**Chlamydomonas reinhardtii CYC1 (Cytochrome c)**

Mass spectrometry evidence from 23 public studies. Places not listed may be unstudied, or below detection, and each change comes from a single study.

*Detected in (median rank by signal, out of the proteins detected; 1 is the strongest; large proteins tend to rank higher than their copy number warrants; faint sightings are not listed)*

  cultured cells	#280 of 2400 (20 studies, middle half 180 to 380)

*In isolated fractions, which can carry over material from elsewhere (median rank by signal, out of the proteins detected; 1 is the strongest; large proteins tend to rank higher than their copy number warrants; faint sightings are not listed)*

  cultured cells, mitochondria	#65 of 600 (1 study)
  cultured cells, thylakoid membranes	#140 of 1300 (1 study)
  cultured cells, thylakoids	#280 of 2200 (1 study)
  cultured cells, membranes	#310 of 1800 (1 study)

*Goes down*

  0.2 M NaCl for 18 h vs onset of NaCl stress (0 h) [cultures of Chlamydomonas reinhardtii low-starch strain CC-4325 sta1-1 grown in TAP medium]: 1.4x (n=2)